Title: CWC21, Pre-mRNA-splicing factor CWC21 in Saccharomyces cerevisiae

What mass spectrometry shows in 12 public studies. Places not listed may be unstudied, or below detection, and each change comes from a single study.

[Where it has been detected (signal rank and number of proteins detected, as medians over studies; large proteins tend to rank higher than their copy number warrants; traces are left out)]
* cultured cells; #2100 of 3800 (8 studies, middle half 1300 to 2300)

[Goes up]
* tunicamycin (4 h) vs untreated, in wild-type Saccharomyces cerevisiae cells grown in SCD medium: 1.9× (n=4)
* prior heat shock vs no heat shock, 1 h glucose starvation, in haploid Saccharomyces cerevisiae cells grown in SCD medium: 1.6× (n=4)

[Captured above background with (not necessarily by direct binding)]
* TurboID-V5-Rts3 vs TurboID-V5-Envy, in streptavidin pull-downs from biotin-labelled Saccharomyces cerevisiae cells treated with rapamycin (200 ng/ml, 30 min): 2.2× (n=3)

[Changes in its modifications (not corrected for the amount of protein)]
* T121 phosphorylation (Q03375): nocodazole mitotic arrest (90 min) vs early S-phase (30 min) after release from G1, in W303 Saccharomyces cerevisiae cells synchronized in G1 with alpha factor and released: 1.7× higher (n=3)
* T121 phosphorylation (Q03375): nitrogen starvation vs exponential growth, wild type, in Saccharomyces cerevisiae wild-type cells grown in synthetic dextrose complete medium: 1.9× lower (n=6)